Hordeum vulgare A0A287VIJ0, Peroxidase

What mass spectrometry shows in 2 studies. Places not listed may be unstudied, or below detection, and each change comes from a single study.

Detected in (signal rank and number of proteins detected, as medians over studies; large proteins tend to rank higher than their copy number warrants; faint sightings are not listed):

  root tip	rank 190 of 3900 (1 study)
  root	rank 360 of 1900 (1 study)

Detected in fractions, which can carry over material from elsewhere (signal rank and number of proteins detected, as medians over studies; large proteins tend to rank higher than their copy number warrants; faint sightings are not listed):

  root tip, chromosome-depleted fraction	rank 290 of 4200 (1 study)
  root tip, chromosomes	rank 790 of 3400 (1 study)